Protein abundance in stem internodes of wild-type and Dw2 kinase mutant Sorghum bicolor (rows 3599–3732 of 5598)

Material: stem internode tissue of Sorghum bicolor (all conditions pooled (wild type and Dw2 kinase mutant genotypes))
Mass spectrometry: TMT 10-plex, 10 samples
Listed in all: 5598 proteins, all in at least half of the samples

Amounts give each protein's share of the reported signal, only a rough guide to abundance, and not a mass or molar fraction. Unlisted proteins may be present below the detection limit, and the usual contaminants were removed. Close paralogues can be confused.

Sobic.005G231300.1 – Arabidopsis Pathogenesis-related thaumatin superfamily protein Rice thaumatin, putative, expressed | 36 ppm
Sobic.004G215000.1 – Arabidopsis Leucine-rich repeat (LRR) family protein Rice uncharacterized protein At4g06744 precursor, putative, expressed | 36 ppm
Sobic.001G168500.1 – Arabidopsis Serine protease inhibitor (SERPIN) family protein Rice serpin domain containing protein, putative, expressed | 36 ppm
Sobic.001G118800.1 – Arabidopsis Arabidopsis Hop2 homolog Rice homologous-pairing protein meu13, putative, expressed | 36 ppm
Sobic.010G019000.2 – Arabidopsis Major Facilitator Superfamily with SPX (SYG1/Pho81/XPR1) domain-containing protein Rice uncharacterized membrane protein, putative, expressed | 35 ppm
Sobic.006G186600.1 – Arabidopsis dihydrodipicolinate synthase Rice dihydrodipicolinate synthase, chloroplast precursor, putative, expressed | 35 ppm
Sobic.004G295800.1 – Arabidopsis DNAJ homologue 2 Rice chaperone protein dnaJ, putative, expressed | 35 ppm
Sobic.004G272900.1 – Arabidopsis Rice expressed protein | 35 ppm
Sobic.010G007400.1 – Arabidopsis N-terminal nucleophile aminohydrolases (Ntn hydrolases) superfamily protein Rice peptidase, T1 family, putative, expressed | 35 ppm
Sobic.003G243700.1 – Arabidopsis E2F/DP family winged-helix DNA-binding domain Rice vacuolar protein-sorting-associated protein 25, putative, expressed | 35 ppm
Sobic.007G034400.1 – Arabidopsis RNA-binding (RRM/RBD/RNP motifs) family protein Rice RNA recognition motif containing protein, putative, expressed | 35 ppm
Sobic.006G185100.1 – Arabidopsis Pleckstrin homology (PH) domain superfamily protein Rice ranBP1 domain containing protein, expressed | 35 ppm
Sobic.006G047100.1 – Arabidopsis exocyst subunit exo70 family protein F1 Rice exo70 exocyst complex subunit domain containing protein, expressed | 35 ppm
Sobic.003G277000.1 – Arabidopsis Rice expressed protein | 35 ppm
Sobic.009G109300.1 – Arabidopsis DNA primases | 35 ppm
Sobic.005G133800.1 – Arabidopsis no exine formation 1 Rice NEF1, putative, expressed | 35 ppm
Sobic.009G204400.1 – Arabidopsis Rice M-phase phosphoprotein 10, putative, expressed | 35 ppm
Sobic.009G177500.1 – Arabidopsis NOT2 / NOT3 / NOT5 family Rice CCR4-NOT transcription factor, putative, expressed | 35 ppm
Sobic.004G357900.1 – Arabidopsis homoserine kinase Rice GHMP kinases ATP-binding protein, putative, expressed | 35 ppm
Sobic.001G080700.1 – Arabidopsis casein kinase II, alpha chain 2 Rice casein kinase II subunit alpha-2, putative, expressed | 35 ppm
Sobic.001G019800.2 – Arabidopsis FAD/NAD(P)-binding oxidoreductase family protein Rice FAD binding domain containing protein, expressed | 35 ppm
Sobic.006G052300.2 – Arabidopsis DNAJ heat shock N-terminal domain-containing protein Rice dnaJ domain containing protein, expressed | 35 ppm
Sobic.001G151400.1 – Arabidopsis nicotianamine synthase 4 Rice nicotianamine synthase, putative, expressed | 35 ppm
Sobic.008G172100.1 – Arabidopsis Ribosomal protein L14p/L23e family protein Rice ribosomal protein, putative, expressed | 35 ppm
Sobic.003G019900.1 – Arabidopsis GDSL-like Lipase/Acylhydrolase superfamily protein Rice GDSL-like lipase/acylhydrolase, putative, expressed | 35 ppm
Sobic.001G443100.1 – Arabidopsis NAD(P)-linked oxidoreductase superfamily protein Rice oxidoreductase, aldo/keto reductase family protein, putative, expressed | 35 ppm
Sobic.007G148700.1 – Arabidopsis exocyst subunit exo70 family protein D1 Rice exo70 exocyst complex subunit, putative, expressed | 35 ppm
Sobic.009G220100.1 – Arabidopsis Exostosin family protein Rice exostosin family domain containing protein, expressed | 35 ppm
Sobic.006G109100.1 – Arabidopsis anthranilate synthase beta subunit 1 Rice class I glutamine amidotransferase, putative, expressed | 35 ppm
Sobic.010G250800.2 – Arabidopsis Core-2/I-branching beta-1,6-N-acetylglucosaminyltransferase family protein Rice DNA binding protein, putative, expressed | 35 ppm
Sobic.001G467100.1 – Arabidopsis Surfeit locus 1 cytochrome c oxidase biogenesis protein Rice SURF1, putative, expressed | 35 ppm
Sobic.001G304900.1 – Arabidopsis Rice expressed protein | 35 ppm
Sobic.001G533700.2 | 35 ppm
Sobic.001G031400.1 – Arabidopsis AtGCP3 interacting protein 1 Rice expressed protein | 35 ppm
Sobic.006G083000.2 – Arabidopsis SNF1-related protein kinase 2.10 Rice CAMK_CAMK_like.25 - CAMK includes calcium/calmodulin depedent protein kinases, expressed | 35 ppm
Sobic.006G228700.1 | 35 ppm
Sobic.004G086700.1 – Arabidopsis Transducin/WD40 repeat-like superfamily protein Rice WD domain, G-beta repeat domain containing protein, expressed | 35 ppm
Sobic.002G277300.1 – Arabidopsis RING/U-box superfamily protein Rice zinc RING finger protein, putative, expressed | 35 ppm
Sobic.006G105000.2 – Arabidopsis Galactose mutarotase-like superfamily protein Rice aldose 1-epimerase, putative, expressed | 35 ppm
Sobic.004G317300.2 – Arabidopsis myosin, putative Rice XI-I, putative, expressed | 34 ppm
Sobic.010G032600.1 – Arabidopsis Rubredoxin-like superfamily protein Rice cytochrome c oxidase subunit 5B, mitochondrial precursor, putative, expressed | 34 ppm
Sobic.004G010000.1 – Arabidopsis SERINE CARBOXYPEPTIDASE-LIKE 49 Rice OsSCP6 - Putative Serine Carboxypeptidase homologue, expressed | 34 ppm
Sobic.001G045700.1 – Arabidopsis Cellulose synthase family protein Rice CESA2 - cellulose synthase, expressed | 34 ppm
Sobic.002G387300.2 – Arabidopsis Mitochondrial ribosomal protein L37 Rice expressed protein | 34 ppm
Sobic.003G398400.1 – Arabidopsis Rice expressed protein | 34 ppm
Sobic.004G190200.1 – Arabidopsis Galactose mutarotase-like superfamily protein Rice aldose 1-epimerase, putative, expressed | 34 ppm
Sobic.002G378000.1 – Arabidopsis amidase 1 Rice amidase family protein, putative, expressed | 34 ppm
Sobic.010G105200.2 – Arabidopsis P-loop containing nucleoside triphosphate hydrolases superfamily protein Rice SYD, putative, expressed | 34 ppm
Sobic.006G176700.1 – Arabidopsis plasma membrane intrinsic protein 1 | 34 ppm
Sobic.002G004700.1 – Arabidopsis Quinone reductase family protein Rice NADPH-dependent FMN reductase domain containing protein, expressed | 34 ppm
Sobic.007G043500.1 – Arabidopsis DNA topoisomerase I alpha Rice DNA topoisomerase 1, putative, expressed | 34 ppm
Sobic.007G147200.1 – Arabidopsis Subtilase family protein Rice OsSub56 - Putative Subtilisin homologue, expressed | 34 ppm
Sobic.009G165000.1 – Arabidopsis Rice expressed protein | 34 ppm
Sobic.001G085600.1 – Arabidopsis transporter associated with antigen processing protein 2 Rice ABC transporter, ATP-binding protein, putative, expressed | 34 ppm
Sobic.007G162100.1 – Arabidopsis Haem oxygenase-like, multi-helical Rice TENA/THI-4 family protein, putative, expressed | 34 ppm
Sobic.003G148500.1 – Arabidopsis glycosyl hydrolase 9B13 Rice endoglucanase, putative, expressed | 34 ppm
Sobic.008G004000.2 – Arabidopsis Ribosomal protein L10 family protein Rice ribosomal protein L10, putative, expressed | 34 ppm
Sobic.003G083900.3 – Arabidopsis Metallo-hydrolase/oxidoreductase superfamily protein Rice metallo-beta-lactamase family protein, putative, expressed | 34 ppm
Sobic.001G130400.1 – Arabidopsis Protein of unknown function, DUF538 Rice expressed protein | 34 ppm
Sobic.001G132600.2 – Arabidopsis Phosphoglycerate mutase-like family protein Rice histidine acid phosphatase, putative, expressed | 34 ppm
Sobic.001G464000.5 | 34 ppm
Sobic.001G119700.1 – Arabidopsis DNA-binding storekeeper protein-related transcriptional regulator Rice transcription regulator, putative, expressed | 34 ppm
Sobic.002G085900.1 – Arabidopsis Rice expressed protein | 34 ppm
Sobic.003G189600.1 – Arabidopsis Insulinase (Peptidase family M16) protein Rice M16 domain containing zinc peptidase, putative, expressed | 34 ppm
Sobic.005G159600.1 – Arabidopsis TPX2 (targeting protein for Xklp2) protein family Rice lymphoid organ expressed yellow head virus receptor protein, putative, expressed | 34 ppm
Sobic.004G042000.1 – Arabidopsis FAD/NAD(P)-binding oxidoreductase family protein Rice apoptosis-inducing factor 2, putative, expressed | 34 ppm
Sobic.001G038300.1 – Arabidopsis TRICHOME BIREFRINGENCE-LIKE 33 Rice leaf senescence related protein, putative, expressed | 34 ppm
Sobic.003G424100.1 – Arabidopsis P-loop containing nucleoside triphosphate hydrolases superfamily protein Rice sulfotransferase domain containing protein, expressed | 34 ppm
Sobic.003G370500.2 – Arabidopsis alpha/beta-Hydrolases superfamily protein Rice hydrolase, alpha/beta fold family domain containing protein, expressed | 34 ppm
Sobic.003G385900.1 – Arabidopsis lipoxygenase 1 Rice lipoxygenase, putative, expressed | 34 ppm
Sobic.001G041800.1 – Arabidopsis ALBINA 1 Rice magnesium-chelatase subunit chlD, chloroplast precursor, putative, expressed | 34 ppm
Sobic.004G061400.2 – Arabidopsis autoinhibited Ca2+ -ATPase, isoform 8 Rice calcium-transporting ATPase, plasma membrane-type, putative, expressed | 34 ppm
Sobic.010G168200.1 – Arabidopsis HAD superfamily, subfamily IIIB acid phosphatase Rice HAD superfamily phosphatase, putative, expressed | 34 ppm
Sobic.009G069600.1 – Arabidopsis NADP-malic enzyme 3 Rice NADP-dependent malic enzyme, chloroplast precursor, putative, expressed | 34 ppm
Sobic.009G020900.1 – Arabidopsis endomembrane-type CA-ATPase 4 Rice calcium-transporting ATPase, endoplasmic reticulum-type, putative, expressed | 34 ppm
Sobic.007G200100.1 – Arabidopsis Rice KID-containing protein, putative, expressed | 34 ppm
Sobic.002G237000.1 – Arabidopsis FASCICLIN-like arabinogalactan 1 Rice fasciclin domain containing protein, expressed | 34 ppm
Sobic.001G368800.1 – Arabidopsis Tetrapyrrole (Corrin/Porphyrin) Methylases Rice diphthine synthase, putative, expressed | 34 ppm
Sobic.001G498100.1 – Arabidopsis Subtilisin-like serine endopeptidase family protein Rice OsSub27 - Putative Subtilisin homologue, expressed | 34 ppm
Sobic.006G024500.4 – Arabidopsis Cystathionine beta-synthase (CBS) family protein Rice CBS domain containing membrane protein, putative, expressed | 33 ppm
Sobic.002G045200.2 – Arabidopsis Leucine-rich repeat protein kinase family protein Rice protein kinase, putative, expressed | 33 ppm
Sobic.002G147100.2 – Arabidopsis hydrolases, acting on ester bonds Rice esterase/lipase/thioesterase, putative, expressed | 33 ppm
Sobic.004G236400.2 – Arabidopsis P-loop containing nucleoside triphosphate hydrolases superfamily protein Rice AAA family ATPase, putative, expressed | 33 ppm
Sobic.003G229400.2 – Arabidopsis MAP kinase 20 Rice CGMC_MAPKCMGC_2.4 - CGMC includes CDA, MAPK, GSK3, and CLKC kinases, expressed | 33 ppm
Sobic.001G037900.1 – Arabidopsis NAD(P)-binding Rossmann-fold superfamily protein Rice cinnamoyl CoA reductase, putative, expressed | 33 ppm
Sobic.008G017800.1 – Arabidopsis alpha-L-arabinofuranosidase 1 Rice alpha-N-arabinofuranosidase A, putative, expressed | 33 ppm
Sobic.006G133700.1 – Arabidopsis Basic-leucine zipper (bZIP) transcription factor family protein Rice transcription factor RF2a, putative, expressed | 33 ppm
Sobic.004G084500.2 – Arabidopsis Peptidase C13 family Rice GPI-anchor transamidase precursor, putative, expressed | 33 ppm
Sobic.001G453700.1 – Arabidopsis tubulin alpha-5 Rice tubulin/FtsZ domain containing protein, putative, expressed | 33 ppm
Sobic.004G177400.1 – Arabidopsis T-complex protein 11 Rice T-complex protein 11, putative, expressed | 33 ppm
Sobic.001G425000.1 – Arabidopsis type one serine/threonine protein phosphatase 4 Rice Ser/Thr protein phosphatase family protein, putative, expressed | 33 ppm
Sobic.009G005400.1 – Arabidopsis peroxisomal ABC transporter 1 Rice ABC transporter, ATP-binding protein, putative, expressed | 33 ppm
Sobic.002G166900.1 – Arabidopsis ubiquitin-conjugating enzyme 36 Rice ubiquitin-conjugating enzyme, putative, expressed | 33 ppm
Sobic.001G041100.1 – Arabidopsis RNA-binding (RRM/RBD/RNP motifs) family protein Rice RNA recognition motif containing protein, putative, expressed | 33 ppm
Sobic.001G399200.2 | 33 ppm
Sobic.008G080100.1 – Arabidopsis beta glucosidase 13 Rice Os4bglu11 - beta-glucosidase homologue, similar to Os4Bglu12 exoglucanase/beta-glucosidase, expressed | 33 ppm
Sobic.003G072200.1 – Arabidopsis proteolysis 6 Rice zinc finger protein, putative, expressed | 33 ppm
Sobic.001G179800.6 – Arabidopsis alpha-soluble NSF attachment protein 2 Rice alpha-soluble NSF attachment protein, putative, expressed | 33 ppm
Sobic.006G110700.3 – Arabidopsis Peroxidase superfamily protein Rice peroxidase precursor, putative, expressed | 33 ppm
Sobic.010G181500.1 – Arabidopsis 3-ketoacyl-CoA synthase 11 Rice 3-ketoacyl-CoA synthase, putative, expressed | 33 ppm
Sobic.002G088100.2 – Arabidopsis Tim10/DDP family zinc finger protein Rice mitochondrial import inner membrane translocase subunit Tim, putative, expressed | 33 ppm
Sobic.010G176500.1 – Arabidopsis Rice expressed protein | 33 ppm
Sobic.001G147300.1 – Arabidopsis Lactoylglutathione lyase / glyoxalase I family protein Rice glyoxalase family protein, putative, expressed | 33 ppm
Sobic.004G288400.1 – Arabidopsis Late embryogenesis abundant (LEA) hydroxyproline-rich glycoprotein family Rice harpin-induced protein 1 domain containing protein, expressed | 33 ppm
Sobic.006G208900.1 – Arabidopsis Protein kinase superfamily protein Rice serine/threonine-protein kinase HT1, putative, expressed | 33 ppm
Sobic.003G085000.1 – Arabidopsis non-intrinsic ABC protein 6 Rice sufB/sufD domain containing protein, putative, expressed | 33 ppm
Sobic.001G523700.1 – Arabidopsis NAD(P)-binding Rossmann-fold superfamily protein Rice erythronate-4-phosphate dehydrogenase, putative, expressed | 33 ppm
Sobic.001G088400.1 – Arabidopsis P-loop containing nucleoside triphosphate hydrolases superfamily protein Rice kinesin motor domain containing protein, putative, expressed | 33 ppm
Sobic.007G161600.1 – Arabidopsis SET-domain containing protein lysine methyltransferase family protein Rice SET domain containing protein, expressed | 33 ppm
Sobic.001G531300.1 – Arabidopsis xyloglucan endotransglucosylase/hydrolase 1 Rice glycosyl hydrolases family 16 protein, protein, expressed | 33 ppm
Sobic.002G422600.4 – Arabidopsis NAD(P)-binding Rossmann-fold superfamily protein Rice short-chain dehydrogenase/reductase, putative, expressed | 33 ppm
Sobic.006G145200.1 – Arabidopsis Rice expressed protein | 33 ppm
Sobic.002G357900.1 – Arabidopsis Nucleotide-diphospho-sugar transferase family protein Rice expressed protein | 33 ppm
Sobic.001G521100.2 – Arabidopsis DNA polymerase delta small subunit Rice POLD2 - Putative DNA polymerase delta complex subunit, expressed | 33 ppm
Sobic.006G038200.1 – Arabidopsis Domain of unknown function (DUF303) Rice receptor protein kinase, putative, expressed | 33 ppm
Sobic.006G261100.1 – Arabidopsis UBX domain-containing protein Rice UBX domain-containing protein, putative, expressed | 33 ppm
Sobic.004G230900.2 – Arabidopsis RNA-binding (RRM/RBD/RNP motifs) family protein Rice RNA recognition motif containing protein, putative, expressed | 33 ppm
Sobic.007G137000.4 – Arabidopsis Biotin/lipoate A/B protein ligase family Rice lipoate protein ligase, putative, expressed | 33 ppm
Sobic.002G342000.1 – Arabidopsis Protein phosphatase 2C family protein Rice protein phosphatase 2C, putative, expressed | 33 ppm
Sobic.003G388700.1 – Arabidopsis Ribosomal protein L13 family protein Rice ribosomal protein L13, putative, expressed | 32 ppm
Sobic.008G072600.1 – Arabidopsis Protein of unknown function (DUF579) Rice plant-specific domain TIGR01627 family protein, expressed | 32 ppm
Sobic.001G013800.1 – Arabidopsis purple acid phosphatase 15 Rice Ser/Thr protein phosphatase family protein, expressed | 32 ppm
Sobic.003G250340.1 – Arabidopsis RAB GTPase homolog A1F Rice ras-related protein, putative, expressed | 32 ppm
Sobic.009G040600.1 – Arabidopsis Homeotic gene regulator Rice expressed protein | 32 ppm
Sobic.006G015800.3 – Arabidopsis limit dextrinase Rice Alpha amylase, catalytic domain containing protein, expressed | 32 ppm
Sobic.009G255700.1 – Arabidopsis SIT4 phosphatase-associated family protein Rice SIT4 phosphatase-associated protein domain containing protein, expressed | 32 ppm
Sobic.001G468000.1 – Arabidopsis Protein of unknown function (DUF677) Rice DUF677 domain containing protein, putative, expressed | 32 ppm
Sobic.009G229100.1 – Arabidopsis ARM repeat superfamily protein Rice expressed protein | 32 ppm
Sobic.002G056000.4 – Arabidopsis methyltransferase 1 Rice C-5 cytosine-specific DNA methylase, putative, expressed | 32 ppm
Sobic.003G350300.1 – Arabidopsis ubiquitin carrier protein 7 Rice ubiquitin-conjugating enzyme, putative, expressed | 32 ppm
Sobic.001G153300.5 – Arabidopsis 5\-nucleotidases | 32 ppm
Sobic.002G308700.1 – Arabidopsis chromatin remodeling 4 Rice CHR4/MI-2-LIKE, putative, expressed | 32 ppm
Sobic.001G227400.1 – Arabidopsis Transducin/WD40 repeat-like superfamily protein Rice WD domain, G-beta repeat domain containing protein, expressed | 32 ppm
Sobic.001G061900.1 – Arabidopsis O-Glycosyl hydrolases family 17 protein Rice glucan endo-1,3-beta-glucosidase precursor, putative, expressed | 32 ppm